**Homo sapiens TWISTNB (TWIST neighbor)**

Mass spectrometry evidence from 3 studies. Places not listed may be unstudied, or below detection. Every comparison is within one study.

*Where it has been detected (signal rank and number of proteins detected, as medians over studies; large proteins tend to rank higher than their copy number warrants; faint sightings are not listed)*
NALM-6 cells — no. 3700 of 8100 (1 study)
K562 cells — no. 4600 of 8100 (1 study)

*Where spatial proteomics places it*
nucleus — NCI-H1975 cells, NCI-H2009 cells

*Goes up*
day 59 duct-like organoids vs day 13 pancreatic progenitors — pancreatic cells differentiated in vitro from human embryonic stem cell line HUES8 — 2.6-fold (n=3)